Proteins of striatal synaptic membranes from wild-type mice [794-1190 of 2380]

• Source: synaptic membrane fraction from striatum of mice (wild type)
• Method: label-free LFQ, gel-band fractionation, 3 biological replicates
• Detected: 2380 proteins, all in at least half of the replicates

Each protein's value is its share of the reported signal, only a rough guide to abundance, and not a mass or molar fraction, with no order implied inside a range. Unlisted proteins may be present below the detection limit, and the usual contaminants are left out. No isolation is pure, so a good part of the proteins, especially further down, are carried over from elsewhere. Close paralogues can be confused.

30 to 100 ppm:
gene_name	accession	protein
Aars1	Q8BGQ7	Alanine--tRNA ligase, cytoplasmic
Abcb7	Q61102	Iron-sulfur clusters transporter ABCB7, mitochondrial
Abcb8	Q9CXJ4	Mitochondrial potassium channel ATP-binding subunit
Abhd12	Q99LR1	Lysophosphatidylserine lipase ABHD12
Abhd16a	Q9Z1Q2	Phosphatidylserine lipase ABHD16A
Abi2	P62484	Abl interactor 2
Acaa2	Q8BWT1	3-ketoacyl-CoA thiolase, mitochondrial
Acp1	Q9D358	Low molecular weight phosphotyrosine protein phosphatase
Acsbg1	Q99PU5	Long-chain-fatty-acid--CoA ligase ACSBG1
Actn4	P57780	Alpha-actinin-4
Actr1b	Q8R5C5	Beta-centractin
Adcy9	P51830	Adenylate cyclase type 9
Add3	Q9QYB5	Gamma-adducin
Adgrb3	Q80ZF8	Adhesion G protein-coupled receptor B3
Agap2	Q3UHD9	Arf-GAP with GTPase, ANK repeat and PH domain-containing protein 2
Agap3	Q8VHH5	Arf-GAP with GTPase, ANK repeat and PH domain-containing protein 3
Ak1	Q9R0Y5	Adenylate kinase isoenzyme 1
Ak2	Q9WTP6	Adenylate kinase 2, mitochondrial
Akr1a1	Q9JII6	Aldo-keto reductase family 1 member A1
Akr1b1	P45376	Aldo-keto reductase family 1 member B1
Aldh18a1	Q9Z110	Delta-1-pyrroline-5-carboxylate synthase
Aldh1l1	Q8R0Y6	Cytosolic 10-formyltetrahydrofolate dehydrogenase
Aldh3a2	P47740	Aldehyde dehydrogenase family 3 member A2
Alg2	Q9DBE8	Alpha-1,3/1,6-mannosyltransferase ALG2
Ankrd63	A2ARS0	Ankyrin repeat domain-containing protein 63
Anxa7	Q07076	Annexin A7
Ap3d1	O54774	AP-3 complex subunit delta-1
Apool	Q78IK4	MICOS complex subunit Mic27
App	P12023	Amyloid-beta precursor protein
Araf	P04627	Serine/threonine-protein kinase A-Raf
Arf4	P61750	ADP-ribosylation factor 4
Arf6	P62331	ADP-ribosylation factor 6
Arhgap1	Q5FWK3	Rho GTPase-activating protein 1
Arhgap32	Q811P8	Rho GTPase-activating protein 32
Armc1	Q9D7A8	Armadillo repeat-containing protein 1
Armc10	Q9D0L7	Armadillo repeat-containing protein 10
Arpc5	Q9CPW4	Actin-related protein 2/3 complex subunit 5
Asic1	Q6NXK8	Acid-sensing ion channel 1
Astn1	Q61137	Astrotactin-1
Begain	Q68EF6	Brain-enriched guanylate kinase-associated protein
Bnip3	O55003	BCL2/adenovirus E1B 19 kDa protein-interacting protein 3
Bphl	Q8R164	Serine hydrolase BPHL
C2cd2l	Q80X80	Phospholipid transfer protein C2CD2L
Cacna1a	P97445	Voltage-dependent P/Q-type calcium channel subunit alpha-1A
Cacna2d2	Q6PHS9	Voltage-dependent calcium channel subunit alpha-2/delta-2
Cacnb3	P54285	Voltage-dependent L-type calcium channel subunit beta-3
Cacng2	O88602	Voltage-dependent calcium channel gamma-2 subunit
Cacng8	Q8VHW2	Voltage-dependent calcium channel gamma-8 subunit
Capns1	O88456	Calpain small subunit 1
Caskin1	Q6P9K8	Caskin-1
Ccdc127	Q3TC33	Coiled-coil domain-containing protein 127
Ccdc47	Q9D024	PAT complex subunit CCDC47
Ccdc88a	Q5SNZ0	Girdin
Ccny	Q8BGU5	Cyclin-Y
Cct5	P80316	T-complex protein 1 subunit epsilon
Cdipt	Q8VDP6	CDP-diacylglycerol--inositol 3-phosphatidyltransferase
Cdk5	P49615	Cyclin-dependent kinase 5
Cfl2	P45591	Cofilin-2
Chl1	P70232	Neural cell adhesion molecule L1-like protein
Ckap4	Q8BMK4	Cytoskeleton-associated protein 4
Clasp2	Q8BRT1	CLIP-associating protein 2
Clic4	Q9QYB1	Chloride intracellular channel protein 4
Clip2	Q9Z0H8	CAP-Gly domain-containing linker protein 2
Clpp	O88696	ATP-dependent Clp protease proteolytic subunit, mitochondrial
Clu	Q06890	Clusterin
Cmpk1	Q9DBP5	UMP-CMP kinase
Cndp2	Q9D1A2	Cytosolic non-specific dipeptidase
Cnksr2	Q80YA9	Connector enhancer of kinase suppressor of ras 2
Cntfr	O88507	Ciliary neurotrophic factor receptor subunit alpha
Cntn2	Q61330	Contactin-2
Col4a3	Q9QZS0	Collagen alpha-3(IV) chain
Coq9	Q8K1Z0	Ubiquinone biosynthesis protein COQ9, mitochondrial
Coro1b	Q9WUM3	Coronin-1B
Coro1c	Q9WUM4	Coronin-1C
Coro2b	Q8BH44	Coronin-2B
Cpt1a	P97742	Carnitine O-palmitoyltransferase 1, liver isoform
Cryab	P23927	Alpha-crystallin B chain
Csnk1d	Q9DC28	Casein kinase I isoform delta
Csnk2a1	Q60737	Casein kinase II subunit alpha
Ctnna1	P26231	Catenin alpha-1
Ctnnd1	P30999	Catenin delta-1
Cttn	Q60598	Src substrate cortactin
Cyb5a	P56395	Cytochrome b5
Cyld	Q80TQ2	Ubiquitin carboxyl-terminal hydrolase CYLD
Cyp46a1	Q9WVK8	Cholesterol 24-hydroxylase
Cyrib	Q921M7	CYFIP-related Rac1 interactor B
Dars1	Q922B2	Aspartate--tRNA ligase, cytoplasmic
Dbn1	Q9QXS6	Drebrin
Dctn2	Q99KJ8	Dynactin subunit 2
Ddc	O88533	Aromatic-L-amino-acid decarboxylase
Dgkb	Q6NS52	Diacylglycerol kinase beta
Dhodh	O35435	Dihydroorotate dehydrogenase (quinone), mitochondrial
Dhrs4	Q99LB2	Dehydrogenase/reductase SDR family member 4
Diras1	Q91Z61	GTP-binding protein Di-Ras1
Dlg1	Q811D0	Disks large homolog 1
Dlgap4	B1AZP2	Disks large-associated protein 4
Dnaja2	Q9QYJ0	DnaJ homolog subfamily A member 2
Dnajc11	Q5U458	DnaJ homolog subfamily C member 11
Dnajc19	Q9CQV7	Mitochondrial import inner membrane translocase subunit TIM14
Dnpep	Q9Z2W0	Aspartyl aminopeptidase
Dync1h1	Q9JHU4	Cytoplasmic dynein 1 heavy chain 1
Dync1li1	Q8R1Q8	Cytoplasmic dynein 1 light intermediate chain 1
Elfn2	Q68FM6	Protein phosphatase 1 regulatory subunit 29
Elmod1	Q3V1U8	ELMO domain-containing protein 1
Eloc	P83940	Elongin-C
Epdr1	Q99M71	Mammalian ependymin-related protein 1
Epn1	Q80VP1	Epsin-1
Erlin2	Q8BFZ9	Erlin-2
Esd	Q9R0P3	S-formylglutathione hydrolase
Exog	Q8C163	Nuclease EXOG, mitochondrial
Fahd2a	Q3TC72	Oxaloacetate tautomerase Fahd2a, mitochondrial
Fam136a	Q9CR98	Protein FAM136A
Fam171a2	A2A699	Protein FAM171A2
Fam210a	Q8BGY7	Protein FAM210A
Fam241b	Q9D882	Protein FAM241B
Farp1	F8VPU2	FERM, ARHGEF and pleckstrin domain-containing protein 1
Fech	P22315	Ferrochelatase, mitochondrial
Fgf12/Fgf14	P61329	Fibroblast growth factor 12
Frrs1l	B1AXV0	DOMON domain-containing protein FRRS1L
Fyn	P39688	Tyrosine-protein kinase Fyn
Gabrg2	P22723	Gamma-aminobutyric acid receptor subunit gamma-2
Gad1	P48318	Glutamate decarboxylase 1
Gad2	P48320	Glutamate decarboxylase 2
Ganab	Q8BHN3	Neutral alpha-glucosidase AB
Git1	Q68FF6	ARF GTPase-activating protein GIT1
Glod4	Q9CPV4	Glyoxalase domain-containing protein 4
Gmfb/Gmfg	Q9CQI3	Glia maturation factor beta
Gnai3	Q9DC51	Guanine nucleotide-binding protein G(i) subunit alpha-3
Golga7	Q91W53	Golgin subfamily A member 7
GOLGA7B	Q9D428	Golgin subfamily A member 7B
Gpc1	Q9QZF2	Glypican-1
Gpd1l	Q3ULJ0	Glycerol-3-phosphate dehydrogenase 1-like protein
Gphn	Q8BUV3	Gephyrin
Gprc5b	Q923Z0	G-protein coupled receptor family C group 5 member B
Gprin1	Q3UNH4	G protein-regulated inducer of neurite outgrowth 1
Gria4	Q9Z2W8	Glutamate receptor 4
Grin2a	P35436	Glutamate receptor ionotropic, NMDA 2A
Gsk3a	Q2NL51	Glycogen synthase kinase-3 alpha
Gsk3b	Q9WV60	Glycogen synthase kinase-3 beta
Gsta4	P24472	Glutathione S-transferase A4
Hagh	Q99KB8	Hydroxyacylglutathione hydrolase, mitochondrial
Hcn2	O88703	Potassium/sodium hyperpolarization-activated cyclic nucleotide-gated channel 2
Hibadh	Q99L13	3-hydroxyisobutyrate dehydrogenase, mitochondrial
Hibch	Q8QZS1	3-hydroxyisobutyryl-CoA hydrolase, mitochondrial
Hsd17b8	P50171	(3R)-3-hydroxyacyl-CoA dehydrogenase
Iars2	Q8BIJ6	Isoleucine--tRNA ligase, mitochondrial
Idh1	O88844	Isocitrate dehydrogenase [NADP] cytoplasmic
Impa1	O55023	Inositol monophosphatase 1
Isca1	Q9D924	Iron-sulfur cluster assembly 1 homolog, mitochondrial
Iscu	Q9D7P6	Iron-sulfur cluster assembly enzyme ISCU
Itgav	P43406	Integrin alpha-V
Itm2b	O89051	Integral membrane protein 2B
Itm2c	Q91VK4	Integral membrane protein 2C
Itpa	Q9D892	Inosine triphosphate pyrophosphatase
Ivd	Q9JHI5	Isovaleryl-CoA dehydrogenase, mitochondrial
Jup	Q02257	Junction plakoglobin
Kcnip4	Q6PHZ8	Kv channel-interacting protein 4
Kctd12	Q6WVG3	BTB/POZ domain-containing protein KCTD12
Kctd16	Q5DTY9	BTB/POZ domain-containing protein KCTD16
Kif21a	Q9QXL2	Kinesin-like protein KIF21A
Kif2a	P28740	Kinesin-like protein KIF2A
Klc1	O88447	Kinesin light chain 1
Kpnb1	P70168	Importin subunit beta-1
Ktn1	Q61595	Kinectin
Lactb	Q9EP89	Serine beta-lactamase-like protein LACTB, mitochondrial
Lamp1	P11438	Lysosome-associated membrane glycoprotein 1
Lamtor2	Q9JHS3	Ragulator complex protein LAMTOR2
Lamtor5	Q9D1L9	Ragulator complex protein LAMTOR5
Lap3	Q9CPY7	Cytosol aminopeptidase
Lasp1	Q61792	LIM and SH3 domain protein 1
Lgalsl	Q8VED9	Galectin-related protein
Lhfpl3	Q9CTN8	LHFPL tetraspan subfamily member 3 protein
Lhfpl4	Q5U4E0	LHFPL tetraspan subfamily member 4 protein
Lin7c	O88952	Protein lin-7 homolog C
Lonp1	Q8CGK3	Lon protease homolog, mitochondrial
Lrrc57	Q9D1G5	Leucine-rich repeat-containing protein 57
Lrrc8a	Q80WG5	Volume-regulated anion channel subunit LRRC8A
Lrrtm1	Q8K377	Leucine-rich repeat transmembrane neuronal protein 1
Lrrtm2	Q8BGA3	Leucine-rich repeat transmembrane neuronal protein 2
Lxn	P70202	Latexin
Lyrm4	Q8K215	LYR motif-containing protein 4
Mag	P20917	Myelin-associated glycoprotein
Map1a	Q9QYR6	Microtubule-associated protein 1A
Map4	P27546	Microtubule-associated protein 4
Marchf5	Q3KNM2	E3 ubiquitin-protein ligase MARCHF5
Mark2	Q05512	Serine/threonine-protein kinase MARK2
Me2	Q99KE1	NAD-dependent malic enzyme, mitochondrial
Mecr	Q9DCS3	Enoyl-[acyl-carrier-protein] reductase, mitochondrial
Mgll	O35678	Monoglyceride lipase
Mink1	Q9JM52	Misshapen-like kinase 1
Mlc1	Q8VHK5	Membrane protein MLC1
Mog	Q61885	Myelin-oligodendrocyte glycoprotein
Mras	O08989	Ras-related protein M-Ras
Mrpl12	Q9DB15	Large ribosomal subunit protein bL12m
Mtatp6	P00848	ATP synthase F(0) complex subunit a
Mtcl3	Q6NZL0	Microtubule cross-linking factor 3
Mtfp1	Q9CRB8	Mitochondrial fission process protein 1
Mtfr1l	Q9CWE0	Mitochondrial fission regulator 1-like
Mthfd1	Q922D8	C-1-tetrahydrofolate synthase, cytoplasmic
Mthfd1l	Q3V3R1	Monofunctional C1-tetrahydrofolate synthase, mitochondrial
Mtnd1	P03888	NADH-ubiquinone oxidoreductase chain 1
Myadm	O35682	Myeloid-associated differentiation marker
Myl12b/Myl9	Q3THE2	Myosin regulatory light chain 12B
Myo18a	Q9JMH9	Unconventional myosin-XVIIIa
Naxd	Q9CZ42	ATP-dependent (S)-NAD(P)H-hydrate dehydratase
Nceh1	Q8BLF1	Neutral cholesterol ester hydrolase 1
Ncs1	Q8BNY6	Neuronal calcium sensor 1
Ndrg1	Q62433	Protein NDRG1
Ndrg4	Q8BTG7	Protein NDRG4
Ndufaf2	Q59J78	NADH dehydrogenase [ubiquinone] 1 alpha subcomplex assembly factor 2
Ndufaf3	Q9JKL4	NADH dehydrogenase [ubiquinone] 1 alpha subcomplex assembly factor 3
Necap1	Q9CR95	Adaptin ear-binding coat-associated protein 1
Nfs1	Q9Z1J3	Cysteine desulfurase
Nfu1	Q9QZ23	NFU1 iron-sulfur cluster scaffold homolog, mitochondrial
Ngef	Q8CHT1	Ephexin-1
Nherf1	P70441	Na(+)/H(+) exchange regulatory cofactor NHE-RF1
Nlgn3	Q8BYM5	Neuroligin-3
Nptx1	Q62443	Neuronal pentraxin-1
Nrxn2	E9Q7X7	Neurexin-2
Nt5dc3	Q3UHB1	5'-nucleotidase domain-containing protein 3
Ntrk2	P15209	BDNF/NT-3 growth factors receptor
Nudt3	Q9JI46	Diphosphoinositol polyphosphate phosphohydrolase 1
Ociad1	Q9CRD0	OCIA domain-containing protein 1
Ogt	Q8CGY8	UDP-N-acetylglucosamine--peptide N-acetylglucosaminyltransferase 110 kDa subunit
Ola1	Q9CZ30	Obg-like ATPase 1
Opa3	Q505D7	Optic atrophy 3 protein homolog
Pabpc1	P29341	Polyadenylate-binding protein 1
Pacs1	Q8K212	Phosphofurin acidic cluster sorting protein 1
Pak1	O88643	Serine/threonine-protein kinase PAK 1
Pcbp1	P60335	Poly(rC)-binding protein 1
Pcca	Q91ZA3	Propionyl-CoA carboxylase alpha chain, mitochondrial
Pccb	Q99MN9	Propionyl-CoA carboxylase beta chain, mitochondrial
Pck2	Q8BH04	Phosphoenolpyruvate carboxykinase [GTP], mitochondrial
Pcsk1n	Q9QXV0	ProSAAS
Pcyox1	Q9CQF9	Prenylcysteine oxidase 1
Pdcd6ip	Q9WU78	Programmed cell death 6-interacting protein
Pde1a	Q61481	Dual specificity calcium/calmodulin-dependent 3',5'-cyclic nucleotide phosphodiesterase 1A
Pdxp	P60487	Chronophin
Pfkl	P12382	ATP-dependent 6-phosphofructokinase, liver type
Pgm2l1	Q8CAA7	Glucose 1,6-bisphosphate synthase
Pgs1	Q8BHF7	CDP-diacylglycerol--glycerol-3-phosphate 3-phosphatidyltransferase, mitochondrial
Phactr1	Q2M3X8	Phosphatase and actin regulator 1
Phyhipl	Q8BGT8	Phytanoyl-CoA hydroxylase-interacting protein-like
Pip5k1c	O70161	Phosphatidylinositol 4-phosphate 5-kinase type-1 gamma
Pld3	O35405	5'-3' exonuclease PLD3
Plppr4	Q7TME0	Phospholipid phosphatase-related protein type 4
Plxna1	P70206	Plexin-A1
Plxnb1	Q8CJH3	Plexin-B1
Plxnb2	B2RXS4	Plexin-B2
Por	P37040	NADPH--cytochrome P450 reductase
Ppa1	Q9D819	Inorganic pyrophosphatase
Ppa2	Q91VM9	Inorganic pyrophosphatase 2, mitochondrial
Ppfia3	P60469	Liprin-alpha-3
Ppid	Q9CR16	Peptidyl-prolyl cis-trans isomerase D
Ppm1h	Q3UYC0	Protein phosphatase 1H
Ppp1ca	P62137	Serine/threonine-protein phosphatase PP1-alpha catalytic subunit
Ppp1r1b	Q60829	Protein phosphatase 1 regulatory subunit 1B
Ppp1r7	Q3UM45	Protein phosphatase 1 regulatory subunit 7
Ppp3cb	P48453	Serine/threonine-protein phosphatase 2B catalytic subunit beta isoform
Prdx4	O08807	Peroxiredoxin-4
Prickle2	Q80Y24	Prickle-like protein 2
Prkar1a	Q9DBC7	cAMP-dependent protein kinase type I-alpha regulatory subunit
Prodh	Q9WU79	Proline dehydrogenase 1, mitochondrial
Prrt1	O35449	Proline-rich transmembrane protein 1
Prrt3	Q6PE13	Proline-rich transmembrane protein 3
Prxl2b	Q9DB60	Prostamide/prostaglandin F synthase
Psat1	Q99K85	Phosphoserine aminotransferase
Psd3	Q2PFD7	PH and SEC7 domain-containing protein 3
Psma1	Q9R1P4	Proteasome subunit alpha type-1
Psma2	P49722	Proteasome subunit alpha type-2
Psmb1	O09061	Proteasome subunit beta type-1
Psmb2	Q9R1P3	Proteasome subunit beta type-2
Psmb3	Q9R1P1	Proteasome subunit beta type-3
Psmb4	P99026	Proteasome subunit beta type-4
Psmb7	P70195	Proteasome subunit beta type-7
Ptges2	Q8BWM0	Prostaglandin E synthase 2
Ptges3	Q9R0Q7	Prostaglandin E synthase 3
Ptp4a1	Q63739	Protein tyrosine phosphatase type IVA 1
Ptpra	P18052	Receptor-type tyrosine-protein phosphatase alpha
Ptprz1	B9EKR1	Receptor-type tyrosine-protein phosphatase zeta
Ptrh2	Q8R2Y8	Peptidyl-tRNA hydrolase 2, mitochondrial
Pura	P42669	Transcriptional activator protein Pur-alpha
Pycr2	Q922Q4	Pyrroline-5-carboxylate reductase 2
Rab15	Q8K386	Ras-related protein Rab-15
Rab24	P35290	Ras-related protein Rab-24
Rab27b	Q99P58	Ras-related protein Rab-27B
Rab30	Q923S9	Ras-related protein Rab-30
Rab31	Q921E2	Ras-related protein Rab-31
Rab33a	P97950	Ras-related protein Rab-33A
Rab4a	P56371	Ras-related protein Rab-4A
Rab5b	P61021	Ras-related protein Rab-5B
Rack1	P68040	Small ribosomal subunit protein RACK1
Rap1a	P62835	Ras-related protein Rap-1A
Rap1gap	A2ALS5	Rap1 GTPase-activating protein 1
Rasal1	Q9Z268	RasGAP-activating-like protein 1
Rasgrp2	Q9QUG9	RAS guanyl-releasing protein 2
Rbx1	P62878	E3 ubiquitin-protein ligase RBX1
Rftn2	Q8CHX7	Raftlin-2
Rgs7	O54829	Regulator of G-protein signaling 7
Rgs9	O54828	Regulator of G-protein signaling 9
Rock2	P70336	Rho-associated protein kinase 2
Rogdi	Q3TDK6	Protein rogdi homolog
Rpl10/Rpl10l	Q6ZWV3	Large ribosomal subunit protein uL16
Rpl10a	P53026	Large ribosomal subunit protein uL1
Rpl11	Q9CXW4	Large ribosomal subunit protein uL5
Rpl12	P35979	Large ribosomal subunit protein uL11
Rpl13	P47963	Large ribosomal subunit protein eL13
Rpl18a	P62717	Large ribosomal subunit protein eL20
Rpl22	P67984	Large ribosomal subunit protein eL22
Rpl27	P61358	Large ribosomal subunit protein eL27
Rpl9	P51410	Large ribosomal subunit protein uL6
Rplp0	P14869	Large ribosomal subunit protein uL10
Rps11	P62281	Small ribosomal subunit protein uS17
Rps14	P62264	Small ribosomal subunit protein uS11
Rps16	P14131	Small ribosomal subunit protein uS9
Rps19	Q9CZX8	Small ribosomal subunit protein eS19
Rps25	P62852	Small ribosomal subunit protein eS25
Rps3	P62908	Small ribosomal subunit protein uS3
Rps7	P62082	Small ribosomal subunit protein eS7
Rps8	P62242	Small ribosomal subunit protein eS8
Rpsa	P14206	Small ribosomal subunit protein uS2
Rufy3	Q9D394	Protein RUFY3
Ruvbl2	Q9WTM5	RuvB-like 2
Sacm1l	Q9EP69	Phosphatidylinositol-3-phosphatase SAC1
Sar1b	Q9CQC9	Small COPII coat GTPase SAR1B
Sbf1	Q6ZPE2	Myotubularin-related protein 5
Scamp3	O35609	Secretory carrier-associated membrane protein 3
Scn1b	P97952	Sodium channel regulatory subunit beta-1
Scn4b	Q7M729	Sodium channel regulatory subunit beta-4
Sco2	Q8VCL2	Protein SCO2 homolog, mitochondrial
Sdc3	Q64519	Syndecan-3
Sdhc	Q9CZB0	Succinate dehydrogenase cytochrome b560 subunit, mitochondrial
Sec22b	O08547	Vesicle-trafficking protein SEC22b
Septin2	P42208	Septin-2
Sgip1	Q8VD37	SH3-containing GRB2-like protein 3-interacting protein 1
Sh3glb2	Q8R3V5	Endophilin-B2
Shank1	D3YZU1	SH3 and multiple ankyrin repeat domains protein 1
Shank2	Q80Z38	SH3 and multiple ankyrin repeat domains protein 2
Shisa7	Q8C3Q5	Protein shisa-7
Shisa9	Q9CZN4	Protein shisa-9
Sik3	Q6P4S6	Serine/threonine-protein kinase SIK3
Sirt2	Q8VDQ8	NAD-dependent protein deacetylase sirtuin-2
Skp1	Q9WTX5	S-phase kinase-associated protein 1
Slc14a1	Q8VHL0	Urea transporter 1
Slc16a1	P53986	Monocarboxylate transporter 1
Slc22a23	Q3UHH2	Solute carrier family 22 member 23
Slc25a13	Q9QXX4	Electrogenic aspartate/glutamate antiporter SLC25A13, mitochondrial
Slc25a20	Q9Z2Z6	Mitochondrial carnitine/acylcarnitine carrier protein
Slc25a51	Q5HZI9	Mitochondrial nicotinamide adenine dinucleotide transporter SLC25A51
Slc27a4	Q91VE0	Long-chain fatty acid transport protein 4
Slc30a3	P97441	Probable proton-coupled zinc antiporter SLC30A3
Slc44a2	Q8BY89	Choline transporter-like protein 2
Slc6a7	Q6PGE7	Sodium-dependent proline transporter
Slc7a14	Q8BXR1	Solute carrier family 7 member 14
Slc7a8	Q9QXW9	Large neutral amino acids transporter small subunit 2
Snap47	Q8R570	Synaptosomal-associated protein 47
Snd1	Q78PY7	Staphylococcal nuclease domain-containing protein 1
Spr	Q64105	Sepiapterin reductase
Src	P05480	Proto-oncogene tyrosine-protein kinase Src
Sri	Q6P069	Sorcin
Srr	Q9QZX7	Serine racemase
Ssbp1	Q9CYR0	Single-stranded DNA-binding protein, mitochondrial
St13	Q99L47	Hsc70-interacting protein
Stx7	O70439	Syntaxin-7
Stx8	O88983	Syntaxin-8
Stxbp5	Q8K400	Syntaxin-binding protein 5
Stxbp6	Q8R3T5	Syntaxin-binding protein 6
Sv2c	Q69ZS6	Synaptic vesicle glycoprotein 2C
Svip	Q3UZP4	Small VCP/p97-interacting protein
Tanc2	A2A690	Protein TANC2
Tf	Q921I1	Serotransferrin
Them4	Q3UUI3	Acyl-coenzyme A thioesterase THEM4
Thnsl1	Q8BH55	Threonine synthase-like 1
Timm44	O35857	Mitochondrial import inner membrane translocase subunit TIM44
Timm8b	P62077	Mitochondrial import inner membrane translocase subunit Tim8 B
Tmem163	Q8C996	Transmembrane protein 163
Tmem47	Q9JJG6	Transmembrane protein 47
Tomm40l	Q9CZR3	Mitochondrial import receptor subunit TOM40B
Tpm3	P21107	Tropomyosin alpha-3 chain
Tppp3	Q9CRB6	Tubulin polymerization-promoting protein family member 3
Tprg1l	Q9DBS2	Tumor protein p63-regulated gene 1-like protein
Trap1	Q9CQN1	Heat shock protein 75 kDa, mitochondrial
Ttc7b	E9Q6P5	Tetratricopeptide repeat protein 7B
Ttyh3	Q6P5F7	Protein tweety homolog 3
Ube2m	P61082	NEDD8-conjugating enzyme Ubc12
Unc13a	Q4KUS2	Protein unc-13 homolog A
Usp5	P56399	Ubiquitin carboxyl-terminal hydrolase 5
Usp9x	P70398	Ubiquitin carboxyl-terminal hydrolase 9X
Vamp7	P70280	Vesicle-associated membrane protein 7
Vat1	Q62465	Synaptic vesicle membrane protein VAT-1 homolog
Vat1l	Q80TB8	Synaptic vesicle membrane protein VAT-1 homolog-like
Vps26b	Q8C0E2	Vacuolar protein sorting-associated protein 26B
Vti1a	O89116	Vesicle transport through interaction with t-SNAREs homolog 1A
Vti1b	O88384	Vesicle transport through interaction with t-SNAREs homolog 1B
Wasf1	Q8R5H6	Actin-binding protein WASF1
Wdfy1	E9Q4P1	WD repeat and FYVE domain-containing protein 1
Wdr37	Q8CBE3	WD repeat-containing protein 37